# ARHGEF33 (Rho guanine nucleotide exchange factor 33) in Homo sapiens [A8MVX0]

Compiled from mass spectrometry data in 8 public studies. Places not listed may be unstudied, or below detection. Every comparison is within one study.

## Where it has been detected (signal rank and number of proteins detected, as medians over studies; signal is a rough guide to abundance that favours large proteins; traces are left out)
- Purkinje cells; #320 of 3400 (1 study)
- cerebellum; #1300 of 3700 (5 studies, 730 to 1800)

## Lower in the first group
- IFN-γ (48 h) vs no IFN-γ, both with negative control siRNA [human NCI-H1944 lung adenocarcinoma cells]: 1.6x (n=3)

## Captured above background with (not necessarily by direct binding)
- BirA-TRIM2 C60S dead vs BirA alone, both with proteasome inhibitor [streptavidin pull-downs of biotinylated AviTag-ubiquitin from human HEK293T cells co-expressing HA-BirA fusions]: 2x (n=4)